UMAP1-MVP12 associated (UMA) domain containing 1 (Umad1), Mus musculus

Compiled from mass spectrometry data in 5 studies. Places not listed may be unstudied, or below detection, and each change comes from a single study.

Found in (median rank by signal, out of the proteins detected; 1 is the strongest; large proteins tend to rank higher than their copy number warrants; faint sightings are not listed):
  cerebral cortex  no. 3000 of 7100 (2 studies, 1900 to 4100)
  hippocampus  no. 3500 of 6900 (2 studies, 2800 to 4200)
  left ventricle  no. 3300 of 4800 (1 study)
  cerebellum  no. 4200 of 6000 (1 study)
  brain  no. 5000 of 8300 (1 study)

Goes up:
  primary B cells from mouse lymph nodes | activated vs naive | quantified only in Activated control (n=3)